== argT (Lysine-, arginine-, ornithine-binding periplasmic protein) in Klebsiella pneumoniae ==

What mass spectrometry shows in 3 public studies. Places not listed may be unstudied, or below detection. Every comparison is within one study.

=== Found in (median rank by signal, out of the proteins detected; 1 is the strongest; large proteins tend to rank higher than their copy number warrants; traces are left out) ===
cultured cells: #680 of 1400 (2 studies, 320 to 1000)

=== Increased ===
PaDBS1R1-resistant Klebsiella pneumoniae grown in LB medium vs PaDBS1R1-sensitive Klebsiella pneumoniae grown in LB medium | resistant vs sensitive strain, both grown with 5.8 µmol/L PaDBS1R1 | 15× (n=3)

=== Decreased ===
PaDBS1R1-sensitive Klebsiella pneumoniae grown in LB medium | PaDBS1R1 (5.8 µmol/L) vs untreated, in sensitive strain | 9.7× (n=3)